Uncharacterized protein (MATR3), Sus scrofa

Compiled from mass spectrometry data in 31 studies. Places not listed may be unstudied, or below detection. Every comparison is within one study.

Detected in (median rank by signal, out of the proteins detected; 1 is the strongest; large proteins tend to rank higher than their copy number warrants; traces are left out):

• granulosa cells | #92 of 3700 (2 studies, 90 to 93)
• endometrium | #120 of 5100 (1 study)
• peripheral blood mononuclear cells | #120 of 2800 (1 study)
• pancreatic ductal organoids | #270 of 8300 (1 study)
• airway leukocytes | #210 of 2400 (1 study)
• ileum | #270 of 3300 (1 study)
• lung | #320 of 4200 (2 studies, 220 to 420)
• lung lower lobe | #330 of 3200 (1 study)
• lung upper lobe | #330 of 2900 (1 study)
• cecum | #370 of 3500 (1 study)
• anterior pituitary cells | #500 of 6400 (1 study)
• glomerulus | #240 of 1400 (1 study)
• pancreas | #530 of 6500 (2 studies)
• longissimus dorsi muscle | #530 of 5100 (1 study)
• left atrium | #550 of 5200 (1 study)
• duodenum | #480 of 3500 (1 study)
• proximal colon | #510 of 3500 (1 study)
• cerebral cortex | #580 of 4600 (1 study)
• right atrium | #620 of 5200 (1 study)
• right ventricle | #640 of 5000 (1 study)
• lung | #620 of 4600 (1 study)
• left ventricle | #680 of 5000 (1 study)
• distal colon | #550 of 3200 (1 study)
• jejunum | #600 of 3500 (1 study)
• breast | #480 of 2200 (1 study)
• caudate nucleus | #820 of 5100 (1 study)
• vocal fold | #470 of 1600 (1 study)
• skeletal muscle | #660 of 3000 (1 study)
• heart left ventricle | #600 of 2400 (2 studies, 540 to 660)
• kidney | #730 of 3300 (1 study)
• liver | #790 of 3700 (2 studies, 750 to 830)
• small intestine submucosa | #490 of 1300 (1 study)
• heart | #600 of 1400 (1 study)
• artery | #790 of 2100 (1 study)
• stomach pylorus | #1000 of 3000 (1 study)
• stomach fundus | #940 of 2400 (1 study)
• IPEC-J2 cells (Sus scrofa with Salmonella enterica) | #880 of 2100 (1 study)
• oocytes | #850 of 1700 (1 study)
• IPEC-J2 cells | #950 of 2000 (1 study)
• jejunum (Sus scrofa domesticus with Porcine epidemic diarrhea virus) | #830 of 1300 (1 study)
• jejunum | #850 of 1300 (1 study)
• heart | #1200 of 2400 (1 study)
• pituitary gland | #2200 of 6400 (1 study)

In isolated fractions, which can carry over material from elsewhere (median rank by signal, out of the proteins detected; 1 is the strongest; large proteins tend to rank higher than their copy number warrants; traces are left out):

• artery, decellularized extracellular matrix | #480 of 2400 (1 study)

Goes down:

• 6 months vs 0 months old, large-body Lijiang pigs [longissimus dorsi muscle of large-body Lijiang pigs]: 1.9-fold (n=3)
• 6 months vs 0 months old, small-body Lijiang pigs [longissimus dorsi muscle of small-body Lijiang pigs]: 1.7-fold (n=3)